# Mus musculus Dhps (Deoxyhypusine synthase) [Q3TXU5]

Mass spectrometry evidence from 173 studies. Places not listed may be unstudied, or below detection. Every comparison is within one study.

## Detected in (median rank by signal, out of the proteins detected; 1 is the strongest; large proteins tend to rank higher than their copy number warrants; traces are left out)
- mini-oocytes | rank 1200 of 6000 (1 study)
- primary neurons | rank 1900 of 9200 (1 study)
- spermatocytes | rank 2300 of 7000 (1 study)
- lens fiber cells | rank 1300 of 2300 (1 study)
- NIH-3T3 cells | rank 1900 of 4300 (5 studies, 1800 to 2400)
- CGR8 cells | rank 2300 of 6000 (1 study)
- lung fibroblasts | rank 2600 of 7100 (1 study)
- C2C12 cells | rank 2500 of 6100 (2 studies, 2100 to 3000)
- small cell lung cancer cells | rank 2500 of 5700 (1 study)
- neuroblastoma tumor | rank 3000 of 8200 (2 studies, 2200 to 3900)
- ML-1 cells | rank 2800 of 7000 (1 study)
- embryonic fibroblasts | rank 2800 of 6500 (14 studies, middle half 2300 to 4300)
- T-cell blasts | rank 2300 of 4100 (1 study)
- BV-2 cells | rank 3000 of 7100 (2 studies, 2900 to 3100)
- CD8+ T cells | rank 3100 of 7400 (6 studies, 2000 to 4600)
- spermatogonia | rank 3100 of 7300 (1 study)
- γδT17 cells | rank 2800 of 6100 (1 study)
- retinal progenitor cells | rank 2500 of 4700 (1 study)
- MutuDC cells | rank 3000 of 6400 (1 study)
- activated B cells | rank 3300 of 7800 (2 studies, 3000 to 3500)
- embryo | rank 2900 of 5700 (1 study)
- immortalized bone marrow-derived macrophages | rank 2800 of 5100 (3 studies, 2000 to 4100)
- anterior presomitic mesoderm | rank 3400 of 7500 (1 study)
- posterior presomitic mesoderm | rank 3400 of 7400 (1 study)
- dorsal root ganglion | rank 3500 of 7900 (3 studies, 3100 to 3600)
- somites | rank 3400 of 7500 (1 study)
- cytotoxic T cells | rank 3300 of 6600 (5 studies, 2800 to 3800)
- embryonic stem cells | rank 2800 of 4900 (16 studies, middle half 2200 to 3000)
- gastrocnemius muscle | rank 2700 of 4300 (2 studies, 1900 to 3400)
- gastruloids | rank 3100 of 5500 (1 study)
- AML12 cells | rank 3100 of 5600 (2 studies, 2500 to 3800)
- T cells | rank 3600 of 7400 (1 study)
- midbrain | rank 3000 of 5100 (1 study)
- olfactory bulb | rank 2900 of 4800 (2 studies, 1700 to 4100)
- mIMCD3 cells | rank 3100 of 5400 (1 study)
- head | rank 3200 of 5800 (1 study)
- pluripotent stem cells | rank 3600 of 7000 (1 study)
- Th2 cells | rank 3600 of 7200 (2 studies, 3300 to 4000)
- Pfa1 cells | rank 2800 of 4100 (1 study)
- immortalized macrophages | rank 3100 of 4900 (1 study)
- LLC cells | rank 3200 of 5500 (1 study)
- cortical cultures | rank 2800 of 4200 (1 study)
- heart | rank 3100 of 5000 (4 studies, 2200 to 3400)
- testis | rank 4200 of 8900 (2 studies, 4100 to 4300)
- blood progenitor cells | rank 4100 of 8300 (1 study)
- fibroblasts | rank 3600 of 6400 (2 studies, 2800 to 4300)
- B cells | rank 3700 of 7000 (2 studies, 3500 to 4000)
- quadriceps muscle | rank 3100 of 4700 (2 studies, 2700 to 3400)
- skeletal muscle | rank 3100 of 4600 (3 studies, 1900 to 5500)
- B16-F10 cells | rank 3900 of 7400 (1 study)
- lymph node T cells | rank 3800 of 7000 (1 study)
- colon epithelial cells | rank 3200 of 4700 (1 study)
- brain | rank 4000 of 7500 (6 studies, 2100 to 5400)
- spinal cord stem cell cultures | rank 4100 of 7700 (1 study)
- Th17 cells | rank 3600 of 6000 (1 study)
- gonadal adipose tissue | rank 3700 of 6400 (1 study)
- retina | rank 3900 of 6800 (2 studies, 3700 to 4000)
- Hepa 1-6 cells | rank 3700 of 6100 (2 studies, 2300 to 5100)
- subcutaneous white adipose tissue | rank 3700 of 6100 (1 study)
- cerebellum | rank 3700 of 6200 (2 studies, 3300 to 4100)
- embryonic cerebral cortex | rank 3500 of 5300 (1 study)
- C2C12 myotubes | rank 3500 of 5400 (2 studies, 2500 to 4500)
- B16 cells | rank 3600 of 5600 (1 study)
- IMG microglial cells | rank 4200 of 7700 (2 studies, 4000 to 4400)
- MEF cells | rank 3400 of 5100 (1 study)
- Ba/F3 cells | rank 3500 of 5300 (2 studies, 3400 to 3600)
- lung adenocarcinoma cells | rank 3600 of 5500 (1 study)
- BMA3.1A7 cells | rank 3600 of 5500 (1 study)
- cortical neurons | rank 4300 of 7700 (2 studies, 4200 to 4400)
- podocytes | rank 4200 of 7400 (1 study)
- cerebral cortex | rank 4100 of 7100 (4 studies, 3600 to 5100)
- cortex | rank 4000 of 6700 (1 study)
- LM3 cells | rank 3800 of 5800 (1 study)
- visceral adipose tissue | rank 4000 of 6400 (2 studies, 2500 to 5500)
- bone marrow | rank 4000 of 6200 (1 study)
- bone marrow-derived macrophages | rank 4600 of 8000 (2 studies, 4500 to 4800)
- CD4+ T cells | rank 4400 of 7000 (2 studies, 3500 to 5200)
- E0771 cells | rank 4100 of 6000 (1 study)
- hippocampus | rank 4600 of 7300 (5 studies, 4000 to 5500)
- spleen | rank 4400 of 6600 (1 study)
- liver | rank 4400 of 6500 (5 studies, 2200 to 6400)
- hypothalamus | rank 4300 of 6300 (3 studies, 3900 to 4700)
- round spermatids | rank 4500 of 7000 (1 study)
- kidney | rank 5000 of 8700 (2 studies, 3900 to 6200)
- spinal cord macrophages | rank 5100 of 8400 (1 study)
- subcutaneous adipose tissue | rank 5200 of 8700 (1 study)
- spinal cord | rank 4700 of 6900 (1 study)
- large intestine | rank 4900 of 7300 (1 study)
- thymus | rank 5300 of 7900 (2 studies, 5200 to 5400)
- striatum | rank 5600 of 8800 (1 study)
- thalamus | rank 5800 of 8800 (1 study)

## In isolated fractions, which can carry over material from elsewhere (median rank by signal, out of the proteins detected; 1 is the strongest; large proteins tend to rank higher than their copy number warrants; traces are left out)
- C2C12 cells, cytoplasm | rank 2000 of 6900 (1 study)

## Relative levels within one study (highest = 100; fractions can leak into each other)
- skeletal muscle 100, brain 64, heart 51, subcutaneous white adipose tissue 44, down to kidney 14
- dorsal spinal cord 100, dorsal root ganglion 76, paw skin 10
- fractions of neural stem cells: cytosol 100, whole 48, nucleus 15

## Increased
- LPS + IL-4 stimulation vs naive — primary B cells from mouse lymph nodes, activated in culture — 5.5-fold (n=3)
- anti-IgM + anti-CD40 + IL-4 (40 h) vs naive — B cells purified from lymph nodes of adult C57BL/6 mice — 1.5-fold (n=3)
- anti-IgM + IL-4 (40 h) vs naive — B cells purified from lymph nodes of adult C57BL/6 mice — 1.9-fold (n=3)
- CD3/CD28 activation for 24 h vs non-stimulated, empty vector — primary CD4+ T cells from mice transduced with an empty vector — 1.9-fold (n=4)
- CD3/CD28 activation for 48 h vs non-stimulated, empty vector — primary CD4+ T cells from mice transduced with an empty vector — 2.3-fold (n=4)
- CD3/CD28 stimulation for 48 h vs not stimulated, Foxk1 knockout — CD8+ T cells from wild-type mice — 3.1-fold (n=4)
- day 3 vs day 0 of reprogramming, wild-type — mouse embryonic fibroblasts and early iPSC colonies during reprogramming with Yamanaka factors — 2.7-fold (n=3)
- 48 h of epiblast-like cell induction vs untreated — mouse embryonic stem cells (E14TG2a) differentiated towards epiblast-like cells — 2-fold (n=4)
- 72 h of epiblast-like cell induction vs untreated — mouse embryonic stem cells (E14TG2a) differentiated towards epiblast-like cells — 2.2-fold (n=4)
- XO vs XX wild type — female 1.8 XX mouse embryonic stem cells — 1.6-fold (n=6)
- Klhl13 and Dusp9 heterozygous deletion vs XX wild type — female 1.8 XX mouse embryonic stem cells — 1.6-fold (n=6)
- epiblast-like cells (48 h differentiation) vs naive embryonic stem cells, both wild type — epiblast-like cells differentiated for 48 h from mouse J1 embryonic stem cells vs naive mouse J1 embryonic stem cells cultured in 2i/LIF — 1.6-fold (n=3)
- 48 h vs 0 h — mouse embryonic stem cell-derived gastruloids — 1.5-fold (n=3)
- Alpk3 W1538X mutant (control AAV9) vs wild type — hearts of adult C57BL/6J mice — 1.6-fold (n=5)
- LPS (24 h) vs untreated — immortalized mouse macrophages (wild type) — 1.7-fold (n=3)
- liver-specific Lonp1 knockout vs wild type — liver of mice — 1.9-fold (n=3)
- IgE and IL-33 vs untreated — cultured primary mouse mast cells — 2.1-fold (n=4)
- IL-4 and IL-33 vs untreated — cultured primary mouse mast cells — 2.1-fold (n=4)
- IgE, IL-4 and IL-33 vs untreated — cultured primary mouse mast cells — 2.6-fold (n=4)
- low arginine vs normal arginine medium, both with DMSO — mouse MBEC4 brain microvascular endothelial cells — 1.6-fold (n=3)
- low arginine vs normal arginine medium, both with GCN2iB — mouse MBEC4 brain microvascular endothelial cells — 1.6-fold (n=3)
- Ndufs4 knockout vs non-targeting control — allograft tumors of mouse melanoma cells grown in C57BL/6 mice — 2.5-fold (n=4)
- Mettl9 knockout vs wild type — neural stem cells differentiated in culture from mouse E14 embryonic stem cells — 1.8-fold (n=3)
- cerulein-induced acute pancreatitis vs sham — pancreas of mice — 1.8-fold (n=6)
- IFN-γ and LPS (24 h) vs untreated — mouse RAW264.7 macrophage cell line — quantified only in M1 IFN-γ+LPS (n=3, technical repeats)
- round spermatids vs late diplotene spermatocytes — sorted male germ cells from mouse testis — 2.2-fold (n=3)

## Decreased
- quizartinib (24 h) vs untreated — mouse Ba/F3 cells expressing FLT3-ITD with the insertion in the juxtamembrane domain — 2.3-fold (n=4)
- LPS plus dexamethasone vs LPS alone (24 h) — bone marrow-derived macrophages differentiated in vitro with M-CSF from C57BL/6J mice — 1.5-fold (n=4)
- CYLD-deficient vs wild-type, day 3 of reprogramming — mouse embryonic fibroblasts and early iPSC colonies during reprogramming with Yamanaka factors — 2-fold (n=3)
- CHIR99021 only (PD0325901 withdrawn) for 3 days vs 2iL — mouse E14Tg2a embryonic stem cells — 1.7-fold (n=3)
- Neisseria OMVs (50 µg/mL, 24 h) vs PBS — mouse macrophages in culture — 4-fold (n=3)
- valinomycin vs vehicle — mouse NIH-3T3 fibroblasts — quantified only in DMSO control (n=3)
- Pkp2 conditional knockout vs control — right ventricle of mice — 1.6-fold (n=5)
- zygotene vs leptotene spermatocytes — sorted male germ cells from mouse testis — 2.1-fold (n=3)

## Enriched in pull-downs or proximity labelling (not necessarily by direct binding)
- wild-type Cplx4 peptide pull-down vs SNARE-binding-deficient mutant Cplx4 peptide pull-down — Cplx4 peptide affinity purifications from detergent extracts of adult mouse retina — 3.6-fold (n=6, technical repeats)

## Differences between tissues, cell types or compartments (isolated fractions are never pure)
- nucleus vs cytosol — mouse neural stem cells — 7-fold lower (n=4)